## Heat shock protein hsp9 (hsp9) in Schizosaccharomyces pombe

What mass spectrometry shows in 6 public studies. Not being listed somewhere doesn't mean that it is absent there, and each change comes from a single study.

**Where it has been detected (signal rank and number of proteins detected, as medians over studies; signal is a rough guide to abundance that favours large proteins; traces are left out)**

cultured cells  no. 480 of 1800 (4 studies, 180 to 1900)

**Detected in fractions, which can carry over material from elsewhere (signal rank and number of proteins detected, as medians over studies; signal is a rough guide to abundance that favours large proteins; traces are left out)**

cultured cells, culture medium  no. 52 of 2800 (1 study)

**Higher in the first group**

phosphate-free medium for 4 h vs before starvation, in Schizosaccharomyces pombe whole-cell lysates: 3.7-fold
phosphate-free medium for 8 h vs before starvation, in Schizosaccharomyces pombe whole-cell lysates: 7.7-fold
phosphate-free medium for 12 h vs before starvation, in Schizosaccharomyces pombe whole-cell lysates: 7-fold
phosphate-free medium for 24 h vs before starvation, in Schizosaccharomyces pombe whole-cell lysates: 6-fold